lark (RNA-binding protein lark), Drosophila melanogaster [Q94901]

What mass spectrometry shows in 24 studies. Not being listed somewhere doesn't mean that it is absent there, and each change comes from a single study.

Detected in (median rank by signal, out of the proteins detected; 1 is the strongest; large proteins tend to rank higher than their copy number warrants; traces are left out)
- testis [#640 of 5700 (1 study)]
- head [#950 of 4600 (4 studies, 490 to 1600)]
- S2 cells [#580 of 1400 (1 study)]
- S2 cells (Drosophila melanogaster with Cricket paralysis virus) [#590 of 1400 (1 study)]
- S2R+ cells [#1100 of 4200 (1 study)]
- prepupa [#1500 of 6900 (1 study)]
- male accessory gland [#760 of 1500 (1 study)]
- whole body [#1400 of 4900 (2 studies, 1300 to 1500)]
- larva [#1700 of 5100 (2 studies, 1300 to 2000)]
- midgut [#1300 of 2400 (1 study)]
- flight muscle [#1400 of 2200 (1 study)]
- preblastoderm embryo extract [#1500 of 2500 (1 study)]

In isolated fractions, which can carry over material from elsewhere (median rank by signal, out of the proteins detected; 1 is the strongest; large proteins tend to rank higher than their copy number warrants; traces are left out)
- embryo, nuclear matrix [#100 of 1300 (1 study)]
- embryo, nucleus [#210 of 3600 (1 study)]
- brain, mitochondria [#340 of 2000 (1 study)]
- Kc167 cells, nucleus [#520 of 3600 (1 study)]
- L2-4 cells, final pellet [#530 of 3300 (1 study)]
- L2-4 cells, chromatin [#550 of 3400 (1 study)]
- L2-4 cells, soluble nuclear extract [#1100 of 3800 (1 study)]

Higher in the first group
- dissected guts of adult female Drosophila melanogaster; P. entomophila infection (16 h) vs uninfected: 2× (n=5)
- Drosophila S2R+ cells; Fl(2)d knockdown vs lacZ control knockdown: 1.7× (n=4)

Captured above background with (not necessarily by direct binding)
- anti-HA pull-downs from body-wall carcass of third-instar Drosophila melanogaster larvae expressing the transgene in muscle (Mef2-GAL4); HA-LUBEL 1-872 pull-down vs LacZ control: 4.4× (n=2)
- peptides released from oligo-dT pull-downs of Drosophila S2 cells; formaldehyde crosslinked vs non-crosslinked: quantified only in FA (n=3)
- anti-Myc pull-downs from Drosophila S2R+ cells; Myc-Mkrn1 pull-down vs Myc-GFP pull-down: 4.3× (n=3, technical repeats)
- anti-HA pull-downs from wing imaginal discs of third-instar Drosophila melanogaster larvae; SmD3::HA pull-down vs no-tag control: 8.2× (n=4)